Equus caballus TP53I11 Tumor protein p53-inducible protein 11 [A0A9L0SZS6]

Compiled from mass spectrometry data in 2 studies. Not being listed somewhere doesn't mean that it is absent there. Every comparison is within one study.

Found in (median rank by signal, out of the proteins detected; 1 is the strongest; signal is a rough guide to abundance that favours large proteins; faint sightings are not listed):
- deep digital flexor tendon: no. 2200 of 3900 (1 study)
- right atrium: no. 3200 of 4800 (1 study)

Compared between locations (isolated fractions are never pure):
- superficial digital flexor tendon vs common digital extensor tendon — Equus caballus — 1.6× lower (n=19)